Phosphoprotein 85 (UL25) in Human cytomegalovirus

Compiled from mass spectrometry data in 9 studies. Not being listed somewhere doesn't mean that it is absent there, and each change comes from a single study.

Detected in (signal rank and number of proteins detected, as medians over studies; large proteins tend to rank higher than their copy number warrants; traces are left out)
* HFFF2 cells (Homo sapiens with Human betaherpesvirus 5)	#78 of 6800 (1 study)
* fibroblasts (Homo sapiens with human cytomegalovirus)	#520 of 6600 (1 study)
* HFFF-TERT fibroblasts (Homo sapiens with Human betaherpesvirus 5)	#950 of 7000 (2 studies, 130 to 1800)
* HFFF-TERT fibroblasts (Homo sapiens with human cytomegalovirus)	#1100 of 5800 (1 study)

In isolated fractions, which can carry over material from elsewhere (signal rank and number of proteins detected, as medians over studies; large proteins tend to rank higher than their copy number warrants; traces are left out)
* fibroblasts, virions (human cytomegalovirus with Homo sapiens)	#2 of 400 (1 study)
* virions (Human betaherpesvirus 5 with Homo sapiens)	#6 of 2300 (2 studies, 6 to 7)
* HF-TERT fibroblasts, cell surface (Homo sapiens with human cytomegalovirus)	#270 of 1700 (1 study)